== ycsN – Uncharacterized oxidoreductase YcsN, Bacillus subtilis ==

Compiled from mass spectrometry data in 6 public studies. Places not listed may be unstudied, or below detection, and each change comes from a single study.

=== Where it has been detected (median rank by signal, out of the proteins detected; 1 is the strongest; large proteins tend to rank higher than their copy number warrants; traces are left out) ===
pellicle biofilm — #840 of 2500 (1 study)
spores — #810 of 1800 (1 study)
cultured cells — #960 of 1700 (3 studies, 680 to 1100)

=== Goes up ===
Bacillus subtilis PY79 cells with clean deletion of rsbRA-rsbS and all other stressosome components | 3% ethanol (60 min) vs untreated, in stressosome deletion strain | quantified only in Deletion ethanol (n=3)
Bacillus subtilis PY79 cells with stop codons in rsbRA and rsbS and deletion of other stressosome components | 3% ethanol (60 min) vs untreated, in rsbRA/rsbS stop-codon strain | quantified only in Stop ethanol (n=3)
Bacillus subtilis 168 cells grown in LB | transition phase vs late exponential phase, wild type | 2.2× (n=4)
pellicle biofilm of Bacillus subtilis NCIB 3610 | 20 h vs 8 h of biofilm growth | 1.7× (n=3)
pellicle biofilm of Bacillus subtilis NCIB 3610 | 32 h vs 8 h of biofilm growth | 1.9× (n=3)